Title: leuA, 2-isopropylmalate synthase, Proteus mirabilis

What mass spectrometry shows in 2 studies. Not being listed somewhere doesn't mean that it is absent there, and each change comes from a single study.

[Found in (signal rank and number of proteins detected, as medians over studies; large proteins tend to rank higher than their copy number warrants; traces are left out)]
* biofilm (Proteus mirabilis with Escherichia coli)	#730 of 5300 (1 study)
* biofilm (Proteus mirabilis with Escherichia coli with Enterococcus faecalis)	#920 of 5700 (1 study)
* biofilm (Proteus mirabilis with Enterococcus faecalis)	#860 of 5000 (1 study)
* cultured cells	#1000 of 1700 (1 study)